**Serine/threonine-protein kinase PRP4 homolog (PRP4K) in Sus scrofa**

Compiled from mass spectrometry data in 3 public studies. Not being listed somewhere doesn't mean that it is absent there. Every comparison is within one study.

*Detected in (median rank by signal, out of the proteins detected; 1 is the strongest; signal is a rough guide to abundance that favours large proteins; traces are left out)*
granulosa cells	rank 1900 of 4300 (1 study)
pancreas	rank 3000 of 6000 (1 study)
pituitary gland	rank 4200 of 6400 (1 study)